UBE2G1 (UBC core domain-containing protein) in Gallus gallus [Q5ZLH8]

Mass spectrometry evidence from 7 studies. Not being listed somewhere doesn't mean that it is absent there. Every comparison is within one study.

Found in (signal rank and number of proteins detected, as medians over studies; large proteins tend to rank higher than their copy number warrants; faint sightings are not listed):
• breast muscle	rank 560 of 1300 (1 study)
• chondrogenic micromass culture	rank 1500 of 5900 (1 study)
• bursa of Fabricius (Gallus gallus with Reticuloendotheliosis virus)	rank 1500 of 5600 (1 study)
• midbrain	rank 2000 of 5800 (1 study)
• liver	rank 2000 of 5300 (1 study)
• DT40 cells	rank 2300 of 5100 (2 studies, 2000 to 2700)

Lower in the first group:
• day 6 vs day 1 of chondrogenic culture — chondrogenic micromass cultures from chicken embryonic limb bud chondroprogenitor cells — 1.6-fold (n=3)